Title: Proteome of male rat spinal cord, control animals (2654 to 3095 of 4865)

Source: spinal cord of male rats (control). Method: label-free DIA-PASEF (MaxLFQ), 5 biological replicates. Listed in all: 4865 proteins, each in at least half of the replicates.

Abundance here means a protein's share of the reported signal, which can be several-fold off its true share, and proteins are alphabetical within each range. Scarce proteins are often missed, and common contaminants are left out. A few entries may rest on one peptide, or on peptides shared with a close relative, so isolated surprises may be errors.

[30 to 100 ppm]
• Adcy5/Adcy6
• Aktip
• Aldh16a1
• Aldh1a3/Aldh1a7
• Als2
• Apbb1
• Babam1
• Bcl2l1
• Brcc3
• Cacna1a
• Ccdc91
• Ces1c
• Cfdp1
• Clcc1
• Clcn4
• Clstn3
• Clvs2
• Cps1
• Creld2
• Ctss
• Custos
• Cwc15
• Dnajc16
• Ednrb
• Enpp1
• Epb41l5
• Ephx2
• F3
• Fads2
• Fat3
• Fbxl16
• Fgf13
• Grid2
• Grm1
• Gtf3c1
• Hdac4
• Hoxa5/Hoxa7/Hoxb7/…
• Hsd17b7
• Htatip2
• Inpp5e
• Kcnip2/Kcnip4
• Kcnj6
• Kcnma1
• Krtcap2
• Kxd1
• Lhfpl6
• Lmbrd1
• Lrrc8c
• Mapk12
• Mapk8ip1
• Mbnl1/Mbnl2
• Mertk
• Micos10
• Mief1
• Mindy1
• Mrpl17
• Mrpl40
• Msh2
• Myo1c
• Ndufaf5
• Nudt4
• Nup155
• Nup50
• Olfm2
• P2ry12
• Parva
• Phactr2
• Phf5a
• Plat
• Plppr2
• Plppr4
• Ppip5k1
• Ppm1k
• Prrt1
• Pter
• Ptn
• Ptp4a2
• Ptpre
• Ralgapa1
• Rbl2
• Retsat
• Rims2
• Rwdd1
• Scg5
• Scn1b
• Sdsl
• Selenof
• Slc12a9
• Slc4a1
• Slc6a4
• Smarce1
• Smim12
• Snrpc
• Sptlc2
• Sqle
• Stmn4
• Sts
• Thnsl2
• Timp2
• Tmem245
• Trarg1
• Ube2i
• Usp46
• Wdr26
• Yars2

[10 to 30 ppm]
• Aars2
• Abcf3
• Acad11
• Adcy3
• Afg1l
• Ahsg
• Akr1c15
• Amigo1
• Ankh
• Ankrd46
• Anp32e
• Apba2
• Apoa1
• Arg1
• Arg2
• Arhgef1
• Arhgef11
• Arl2bp
• Armcx1
• Arnt2
• Ascc3
• Asic1
• Asphd2
• Atg101
• Atrx
• B4galnt1
• Bbs2
• Bmerb1
• Btbd8
• C9orf72
• Ca5b
• Calcoco1
• Ccdc90b
• Cd48
• Cdc37l1
• Cdh8
• Cdkn2aip
• Celsr2
• Chat
• Chn1
• Cln8
• Clstn1
• Cnot9
• Cnr1
• Cntn6
• Cog7
• Commd3
• Commd5
• Csnk1g3
• Ctnnbl1
• Cyp2d1/Cyp2d10/Cyp2d26/…
• Cyp2d3/Cyp2d4
• Cyp4x1
• Dagla
• Dars2
• Dcaf8
• Dcxr
• Ddx21
• Dgat1
• Dgkb
• Dgkg
• Dhfr
• Dhx36
• Dmac2l
• Dna2
• Dnajc27
• Dpcd
• Dr1
• Dsp
• Dyrk1a
• Ebag9
• Ece1
• Ehhadh
• Ei24
• Eif2b1
• Eif2b2
• Elac2
• Ensa
• Entpd5
• Epha3/Epha5
• Ephb1
• Erbb4
• Exosc10
• Exosc9
• Fam234a
• Fcho2
• Fdx1
• Fez1
• Fgfr1
• Fip1l1
• Fmc1
• Fto
• Fyttd1
• G4
• Gabra2
• Gabra5
• Gabrb2
• Galns
• Gar1
• Gba2
• Gbp2
• Gchfr
• Gdap2
• Gfpt1
• Ggact
• Glrx2
• Golph3
• Gpr107
• Gpr17
• Grik2
• Gucy1a1
• Gulp1
• H2ac25/H2aj
• Hax1
• Hikeshi
• Hpx
• Hspb8
• Htra4
• Ica1
• Ier3ip1
• Ighmbp2
• Igsf11
• Ik
• Ip6k1
• Irgm
• Itga7
• Kank2
• Katna1/Katnal1
• Kcnab3
• Kcnip1/Kcnip4
• Khdrbs2
• Kidins220
• Lactb2
• Larp7
• Lbr
• Lcmt2
• Lgals3bp
• Lonp2
• Lpp
• Lrp2
• Lrrc7
• Lrrtm2
• Lyar
• Maea
• Magee1
• Magmas-ps1
• Mapk8
• Mboat2
• Mdga2
• Mdm1
• Med23
• Mgrn1
• Mical1
• Micall1
• Mid1ip1
• Mlst8
• Mospd1
• Mpdz
• Mrpl10
• Mrpl23
• Mrpl3
• Mrpl30
• Mrpl42
• Msi1
• Mug1/Mug2
• Naa11
• Napepld
• Ndel1
• Ndufaf6
• Nf2
• Ngly1
• Nol3
• Notch2
• Npl
• Nptx2
• Nr2c2
• Nrxn2
• Nsg1
• Nt5c3b
• Nt5dc2
• Nup35
• Nup58
• Ogfr
• Ophn1
• Oprm1
• P2rx7
• P4ha1
• Pafah2
• Patj
• Pcyt1b
• Pdcd4
• Pdcl
• Pdcl3
• Pde10a
• Pde11a
• Pelp1
• Pes1
• Pex19
• Pex3
• Pex6
• Pfkfb1/Pfkfb2/Pfkfb3/…
• Pfkfb2
• Phactr3
• Phlda3
• Pigs
• Pik3ca
• Pik3r1
• Pisd
• Pkia
• Plbd2
• Plppr1
• Plrg1
• Polr2e
• Polr3c
• Ppat
• Ppig
• Ppil3
• Ppp1r1b
• Prkab2
• Prkci
• Ptdss1
• Ptgfrn
• Pth2
• Ptk2b
• Ptpn1
• Ptpn6
• Qtrt1
• Rab34
• Rab9a
• Rad50
• Raf1
• Ralbp1
• Rasgrp2
• Rbm22
• Reln
• Rem2
• Rhbdd3
• Rilpl1
• Rit2
• Rnf141
• Rnf40
• Rps6kb1
• Rundc3b
• Rusf1
• Ryr1/Ryr2
• Saraf
• Sc5d
• Scaf4
• Scd2
• Scn3b
• Scn9a
• Scpep1
• Scrg1
• Septin10
• Serpina1
• Serpina3k/Serpina3l
• Sf3b4
• Sh2b2
• Shank1
• Shc3
• Shoc2
• Shtn1
• Sidt1
• Slc20a1
• Slc23a2
• Slc25a19
• Slc25a40
• Slc29a1
• Slc30a1
• Slc38a2
• Slc4a2
• Slc4a3
• Slc4a7
• Slc5a7
• Slc7a1
• Slc9a9
• Smad2
• Smad4
• Smpd2
• Sphkap
• Ssrp1
• Sstr2
• Steap3
• Stk11
• Stk3
• Strbp
• Sumo3
• Syngr2
• Synrg
• Syt10/Syt3/Syt6/…
• Tac1
• Taok2
• Tax1bp1
• Tbcel
• Tdrp
• Tfip11
• Timm10
• Timm8a
• Tmem38a
• Tmod1
• Tph2
• Tprn
• Trim46
• Trmt10c
• Tsc22d4
• Ttc19
• Ttc3
• Ttc39b
• Ttc39c
• Ttgn1
• Tub
• Txndc9
• U2af1l4
• Ubac1
• Ube2f
• Ubtf
• Ufm1
• Ulk3
• Unc5b
• Unc5c
• Usp10
• Usp11
• Usp4
• Usp48
• Vldlr
• Vwa1
• Washc1
• Wdr45
• Wdr6
• Wdr81
• Wls
• Xiap
• Yif1b
• Yipf5
• Zc3h14
• Zc3h15
• Zranb2